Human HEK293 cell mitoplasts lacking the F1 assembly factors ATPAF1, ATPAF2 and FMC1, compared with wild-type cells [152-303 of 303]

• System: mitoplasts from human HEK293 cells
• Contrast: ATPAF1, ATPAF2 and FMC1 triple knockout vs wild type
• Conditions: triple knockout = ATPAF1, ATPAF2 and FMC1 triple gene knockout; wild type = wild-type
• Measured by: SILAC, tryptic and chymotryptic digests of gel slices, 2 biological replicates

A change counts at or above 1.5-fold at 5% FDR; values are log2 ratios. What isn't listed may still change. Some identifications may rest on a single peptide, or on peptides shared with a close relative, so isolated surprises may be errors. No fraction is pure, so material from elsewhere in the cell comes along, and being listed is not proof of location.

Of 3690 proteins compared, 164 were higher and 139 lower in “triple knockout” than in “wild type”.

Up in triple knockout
• ALG1 – Chitobiosyldiphosphodolichol beta-mannosyltransferase [Q9BT22]	+0.7, 2/2 agree, q=0.03
• EARS2 – Nondiscriminating glutamyl-tRNA synthetase EARS2, mitochondrial [Q5JPH6]	+0.7, 2/2 agree, q=0.03
• PLXNA2 – Plexin-A2 [O75051]	+0.7, 2/2 agree, q=0.03
• GLS – Glutaminase kidney isoform, mitochondrial [O94925]	+0.7, 2/2 agree, q=0.03
• MTHFS – 5-formyltetrahydrofolate cyclo-ligase [P49914]	+0.7, 2/2 agree, q=0.04
• OSBPL6 – Oxysterol-binding protein-related protein 6 [Q9BZF3]	+0.7, 2/2 agree, q=0.04
• FSTL1 – Follistatin-related protein 1 [Q12841]	+0.7, 2/2 agree, q=0.03
• PRDX2 – Peroxiredoxin-2 [P32119]	+0.7, 2/2 agree, q=0.03
• TNPO2 – Transportin-2 [O14787]	+0.7, 2/2 agree, q=0.03
• LDAH – Lipid droplet-associated hydrolase [Q9H6V9]	+0.7, 2/2 agree, q=0.03
• NDUFA6 – NADH dehydrogenase [ubiquinone] 1 alpha subcomplex subunit 6 [P56556]	+0.7, 2/2 agree, q=0.03
• REEP6 – Receptor expression-enhancing protein 6 [Q96HR9]	+0.7, 2/2 agree, q=0.03
• PIGN – GPI ethanolamine phosphate transferase 1 [O95427]	+0.7, 2/2 agree, q=0.05
• GM2A – Ganglioside GM2 activator [P17900]	+0.7, 2/2 agree, q=0.03
• NTPCR – Cancer-related nucleoside-triphosphatase [Q9BSD7]	+0.7, 2/2 agree, q=0.04
• NIT2 – Omega-amidase NIT2 [Q9NQR4]	+0.7, 2/2 agree, q=0.04
• MGARP – Protein MGARP [Q8TDB4]	+0.7, 2/2 agree, q=0.03
• UBIAD1 – UbiA prenyltransferase domain-containing protein 1 [Q9Y5Z9]	+0.7, 2/2 agree, q=0.03
• BAX – Apoptosis regulator BAX [Q07812]	+0.7, 2/2 agree, q=0.03
• OVCA2 – Esterase OVCA2 [Q8WZ82]	+0.7, 2/2 agree, q=0.03
• SNX19 – Sorting nexin-19 [Q92543]	+0.7, 2/2 agree, q=0.04
• CDH2 – Cadherin-2 [P19022]	+0.7, 2/2 agree, q=0.03
• PSPC1 – Paraspeckle component 1 [Q8WXF1]	+0.7, 2/2 agree, q=0.03
• PARK7 – Parkinson disease protein 7 [Q99497]	+0.7, 2/2 agree, q=0.03
• HEXB – Beta-hexosaminidase subunit beta [P07686]	+0.7, 2/2 agree, q=0.03
• LAMA5 – Laminin subunit alpha-5 [O15230]	+0.7, 2/2 agree, q=0.03
• EPHA2 – Ephrin type-A receptor 2 [P29317]	+0.7, 2/2 agree, q=0.03
• FOXRED2 – FAD-dependent oxidoreductase domain-containing protein 2 [Q8IWF2]	+0.7, 2/2 agree, q=0.04
• HS2ST1 – Heparan sulfate 2-O-sulfotransferase 1 [Q7LGA3]	+0.7, 2/2 agree, q=0.03
• FUS – RNA-binding protein FUS [P35637]	+0.7, 2/2 agree, q=0.03
• OSGEPL1 – tRNA N6-adenosine threonylcarbamoyltransferase, mitochondrial [Q9H4B0]	+0.7, 2/2 agree, q=0.03
• MT-ND6 – NADH-ubiquinone oxidoreductase chain 6 [P03923]	+0.7, 2/2 agree, q=0.03
• SDHAF3 – Succinate dehydrogenase assembly factor 3, mitochondrial [Q9NRP4]	+0.7, 2/2 agree, q=0.04
• TPD52L2 – Tumor protein D54 [O43399]	+0.7, 2/2 agree, q=0.04
• GOLM2 – Protein GOLM2 [Q6P4E1]	+0.7, 2/2 agree, q=0.03
• PIGQ – Phosphatidylinositol N-acetylglucosaminyltransferase subunit Q [Q9BRB3]	+0.7, 2/2 agree, q=0.03
• CWC22 – Pre-mRNA-splicing factor CWC22 homolog [Q9HCG8]	+0.7, 2/2 agree, q=0.03
• FTL – Ferritin light chain [P02792]	+0.7, 2/2 agree, q=0.04
• CIRBP – Cold-inducible RNA-binding protein [Q14011]	+0.7, 2/2 agree, q=0.03
• ENDOD1 – Endonuclease domain-containing 1 protein [O94919]	+0.7, 2/2 agree, q=0.03
• GUK1 – Guanylate kinase [Q16774]	+0.7, 2/2 agree, q=0.03
• CTNNB1 – Catenin beta-1 [P35222]	+0.7, 2/2 agree, q=0.03
• PLBD2 – Putative phospholipase B-like 2 [Q8NHP8]	+0.7, 2/2 agree, q=0.03
• DOCK7 – Dedicator of cytokinesis protein 7 [Q96N67]	+0.7, 2/2 agree, q=0.04
• HMGCL – Hydroxymethylglutaryl-CoA lyase, mitochondrial [P35914]	+0.7, 2/2 agree, q=0.03
• TOE1 – Target of EGR1 protein 1 [Q96GM8]	+0.7, 2/2 agree, q=0.03
• CPVL – Probable serine carboxypeptidase CPVL [Q9H3G5]	+0.7, 2/2 agree, q=0.03
• TNFRSF10B – Tumor necrosis factor receptor superfamily member 10B [O14763]	+0.7, 2/2 agree, q=0.03
• DHRSX – Polyprenol dehydrogenase [Q8N5I4]	+0.7, 2/2 agree, q=0.05
• ROBO1 – Roundabout homolog 1 [Q9Y6N7]	+0.7, 2/2 agree, q=0.03
• CCNB1 – G2/mitotic-specific cyclin-B1 [P14635]	+0.6, 2/2 agree, q=0.03
• TRUB2 – Pseudouridylate synthase TRUB2, mitochondrial [O95900]	+0.6, 2/2 agree, q=0.05
• POMGNT1 – Protein O-linked-mannose beta-1,2-N-acetylglucosaminyltransferase 1 [Q8WZA1]	+0.6, 2/2 agree, q=0.03
• GNS – N-acetylglucosamine-6-sulfatase [P15586]	+0.6, 2/2 agree, q=0.04
• RAB22A – Ras-related protein Rab-22A [Q9UL26]	+0.6, 2/2 agree, q=0.03
• CPD – Carboxypeptidase D [O75976]	+0.6, 2/2 agree, q=0.03
• MERTK – Tyrosine-protein kinase Mer [Q12866]	+0.6, 2/2 agree, q=0.03
• CUL7 – Cullin-7 [Q14999]	+0.6, 2/2 agree, q=0.03
• PECR – Peroxisomal trans-2-enoyl-CoA reductase [Q9BY49]	+0.6, 2/2 agree, q=0.04
• ZDHHC21 – Palmitoyltransferase ZDHHC21 [Q8IVQ6]	+0.6, 2/2 agree, q=0.03
• CYP7B1 – Cytochrome P450 7B1 [O75881]	+0.6, 2/2 agree, q=0.03
• CERS1 – Ceramide synthase 1 [P27544]	+0.6, 2/2 agree, q=0.03
• AGTRAP – Type-1 angiotensin II receptor-associated protein [Q6RW13]	+0.6, 2/2 agree, q=0.03
• CDK1 – Cyclin-dependent kinase 1 [P06493]	+0.6, 2/2 agree, q=0.04
• TRIM4 – E3 ubiquitin-protein ligase TRIM4 [Q9C037]	+0.6, 2/2 agree, q=0.04
• KIAA2013 – Uncharacterized protein KIAA2013 [Q8IYS2]	+0.6, 2/2 agree, q=0.04
• GTPBP10 – GTP-binding protein 10 [A4D1E9]	+0.6, 2/2 agree, q=0.04
• PTBP1 – Polypyrimidine tract-binding protein 1 [P26599]	+0.6, 2/2 agree, q=0.03
• SLC25A33 – Solute carrier family 25 member 33 [Q9BSK2]	+0.6, 2/2 agree, q=0.04
• PDK2 – [Pyruvate dehydrogenase (acetyl-transferring)] kinase isozyme 2, mitochondrial [Q15119]	+0.6, 2/2 agree, q=0.04
• SRSF5 – Serine/arginine-rich splicing factor 5 [Q13243]	+0.6, 2/2 agree, q=0.04
• RHOC – Rho-related GTP-binding protein RhoC [P08134]	+0.6, 2/2 agree, q=0.04
• CHPF2 – Chondroitin sulfate glucuronyltransferase [Q9P2E5]	+0.6, 2/2 agree, q=0.04
• GTPBP3 – 5-taurinomethyluridine-[tRNA] synthase subunit GTPB3, mitochondrial [Q969Y2]	+0.6, 2/2 agree, q=0.04
• MAN1A2 – Mannosyl-oligosaccharide 1,2-alpha-mannosidase IB [O60476]	+0.6, 2/2 agree, q=0.04
• GALNT1 – Polypeptide N-acetylgalactosaminyltransferase 1 [Q10472]	+0.6, 2/2 agree, q=0.03
• POP1 – Ribonucleases P/MRP protein subunit POP1 [Q99575]	+0.6, 2/2 agree, q=0.04
• ITGA4 – Integrin alpha-4 [P13612]	+0.6, 2/2 agree, q=0.04
• ATP2C1 – Calcium-transporting ATPase type 2C member 1 [P98194]	+0.6, 2/2 agree, q=0.04
• ARG2 – Arginase-2, mitochondrial [P78540]	+0.6, 2/2 agree, q=0.04
• CALR – Calreticulin [P27797]	+0.6, 2/2 agree, q=0.04
• SLC12A4 – Solute carrier family 12 member 4 [Q9UP95]	+0.6, 2/2 agree, q=0.04
• DIPK1A – Divergent protein kinase domain 1A [Q5T7M9]	+0.6, 2/2 agree, q=0.04
• ITPRID2 – Protein ITPRID2 [P28290]	+0.6, 2/2 agree, q=0.03
• B3GALT6 – Beta-1,3-galactosyltransferase 6 [Q96L58]	+0.6, 2/2 agree, q=0.04
• CENPF – Centromere protein F [P49454]	+0.6, 2/2 agree, q=0.04
• DOCK4 – Dedicator of cytokinesis protein 4 [Q8N1I0]	+0.6, 2/2 agree, q=0.04
• C1GALT1C1 – C1GALT1-specific chaperone 1 [Q96EU7]	+0.6, 2/2 agree, q=0.04
• CTSD – Cathepsin D [P07339]	+0.6, 2/2 agree, q=0.04

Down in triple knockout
• ITGA7 – Integrin alpha-7 [Q13683]	-0.8, 2/2 agree, q=0.03
• C6orf136 – Uncharacterized protein C6orf136 [Q5SQH8]	-0.8, 2/2 agree, q=0.03
• KRT18 – Keratin, type I cytoskeletal 18 [P05783]	-0.8, 2/2 agree, q=0.03
• VARS1 – Valine--tRNA ligase [P26640]	-0.8, 2/2 agree, q=0.04
• TOP2A – DNA topoisomerase 2-alpha [P11388]	-0.8, 2/2 agree, q=0.03
• LCP1 – Plastin-2 [P13796]	-0.8, 2/2 agree, q=0.03
• RRP12 – RRP12-like protein [Q5JTH9]	-0.8, 2/2 agree, q=0.03
• SEC24A – Protein transport protein Sec24A [O95486]	-0.8, 2/2 agree, q=0.03
• CFL2 – Cofilin-2 [Q9Y281]	-0.8, 2/2 agree, q=0.03
• TMEM101 – Transmembrane protein 101 [Q96IK0]	-0.8, 2/2 agree, q=0.03
• ADAMTS1 – A disintegrin and metalloproteinase with thrombospondin motifs 1 [Q9UHI8]	-0.7, 2/2 agree, q=0.03
• VWA8 – von Willebrand factor A domain-containing protein 8 [A3KMH1]	-0.7, 2/2 agree, q=0.03
• SGPP1 – Sphingosine-1-phosphate phosphatase 1 [Q9BX95]	-0.7, 2/2 agree, q=0.03
• SLC7A5 – Large neutral amino acids transporter small subunit 1 [Q01650]	-0.7, 2/2 agree, q=0.04
• GOLGA3 – Golgin subfamily A member 3 [Q08378]	-0.7, 2/2 agree, q=0.03
• SLC1A3 – Excitatory amino acid transporter 1 [P43003]	-0.7, 2/2 agree, q=0.03
• TMT1B – Thiol S-methyltransferase TMT1B [Q6UX53]	-0.7, 2/2 agree, q=0.03
• PRORP – Mitochondrial ribonuclease P catalytic subunit [O15091]	-0.7, 2/2 agree, q=0.03
• MYADM – Myeloid-associated differentiation marker [Q96S97]	-0.7, 2/2 agree, q=0.05
• CDC16 – Cell division cycle protein 16 homolog [Q13042]	-0.7, 2/2 agree, q=0.03
• CD9 – CD9 antigen [P21926]	-0.7, 2/2 agree, q=0.03
• C15orf61 – Uncharacterized protein C15orf61 [A6NNL5]	-0.7, 2/2 agree, q=0.03
• DHCR24 – Delta(24)-sterol reductase [Q15392]	-0.7, 2/2 agree, q=0.03
• SCD – Stearoyl-CoA desaturase [O00767]	-0.7, 2/2 agree, q=0.04
• ANK2 – Ankyrin-2 [Q01484]	-0.7, 2/2 agree, q=0.04
• FANCD2 – Fanconi anemia group D2 protein [Q9BXW9]	-0.7, 2/2 agree, q=0.03
• SURF1 – Surfeit locus protein 1 [Q15526]	-0.7, 2/2 agree, q=0.03
• DDX54 – ATP-dependent RNA helicase DDX54 [Q8TDD1]	-0.7, 2/2 agree, q=0.03
• ATP2B4 – Plasma membrane calcium-transporting ATPase 4 [P23634]	-0.7, 2/2 agree, q=0.04
• TMEM141 – Transmembrane protein 141 [Q96I45]	-0.7, 2/2 agree, q=0.03
• MACROD1 – ADP-ribose glycohydrolase MACROD1 [Q9BQ69]	-0.7, 2/2 agree, q=0.04
• ACAD11 – Acyl-CoA dehydrogenase family member 11 [Q709F0]	-0.7, 2/2 agree, q=0.03
• PARL – Presenilin-associated rhomboid-like protein, mitochondrial [Q9H300]	-0.7, 2/2 agree, q=0.03
• NUBPL – Iron-sulfur cluster transfer protein NUBPL [Q8TB37]	-0.7, 2/2 agree, q=0.03
• ATP5F1E/ATP5F1EP2 – ATP synthase F(1) complex subunit epsilon, mitochondrial [P56381]	-0.7, 2/2 agree, q=0.03
• YARS1 – Tyrosine--tRNA ligase, cytoplasmic [P54577]	-0.7, 2/2 agree, q=0.04
• OMA1 – Metalloendopeptidase OMA1, mitochondrial [Q96E52]	-0.7, 2/2 agree, q=0.03
• PLXNA1 – Plexin-A1 [Q9UIW2]	-0.7, 2/2 agree, q=0.03
• NOP9 – Nucleolar protein 9 [Q86U38]	-0.6, 2/2 agree, q=0.03
• FBXL20 – F-box/LRR-repeat protein 20 [Q96IG2]	-0.6, 2/2 agree, q=0.04
• MSRB3 – Methionine-R-sulfoxide reductase B3 [Q8IXL7]	-0.6, 2/2 agree, q=0.04
• TMEM35B – Transmembrane protein 35B [Q8NCS4]	-0.6, 2/2 agree, q=0.03
• DHRS4 – Dehydrogenase/reductase SDR family member 4 [Q9BTZ2]	-0.6, 2/2 agree, q=0.03
• DDX18 – ATP-dependent RNA helicase DDX18 [Q9NVP1]	-0.6, 2/2 agree, q=0.03
• HYCC1 – Hyccin [Q9BYI3]	-0.6, 2/2 agree, q=0.04
• SLC38A9 – Neutral amino acid transporter 9 [Q8NBW4]	-0.6, 2/2 agree, q=0.03
• NOLC1 – Nucleolar and coiled-body phosphoprotein 1 [Q14978]	-0.6, 2/2 agree, q=0.03
• UQCC6 – Ubiquinol-cytochrome c reductase complex assembly factor 6 [Q69YU5]	-0.6, 2/2 agree, q=0.03
• EIF2B5 – Translation initiation factor eIF2B subunit epsilon [Q13144]	-0.6, 2/2 agree, q=0.03
• COPS7A – COP9 signalosome complex subunit 7a [Q9UBW8]	-0.6, 2/2 agree, q=0.03
• ITGA3 – Integrin alpha-3 [P26006]	-0.6, 2/2 agree, q=0.04
• ATP5F1D – ATP synthase F(1) complex subunit delta, mitochondrial [P30049]	-0.6, 2/2 agree, q=0.03
• MLLT11 – Protein AF1q [Q13015]	-0.6, 2/2 agree, q=0.03
• TAF15 – TATA-binding protein-associated factor 2N [Q92804]	-0.6, 2/2 agree, q=0.03
• YBEY – Endoribonuclease YbeY [P58557]	-0.6, 2/2 agree, q=0.03
• NPEPPS/NPEPPSL1 – Puromycin-sensitive aminopeptidase [P55786]	-0.6, 2/2 agree, q=0.04
• METTL17 – Ribosome assembly protein METTL17, mitochondrial [Q9H7H0]	-0.6, 2/2 agree, q=0.03
• COX15 – Heme A synthase COX15 [Q7KZN9]	-0.6, 2/2 agree, q=0.03
• BAZ1A – Bromodomain adjacent to zinc finger domain protein 1A [Q9NRL2]	-0.6, 2/2 agree, q=0.04
• SPTBN2 – Spectrin beta chain, non-erythrocytic 2 [O15020]	-0.6, 2/2 agree, q=0.03
• PGRMC1 – Membrane-associated progesterone receptor component 1 [O00264]	-0.6, 2/2 agree, q=0.03
• SEC16A – Protein transport protein Sec16A [O15027]	-0.6, 2/2 agree, q=0.04
• SLC18B1 – MFS-type transporter SLC18B1 [Q6NT16]	-0.6, 2/2 agree, q=0.03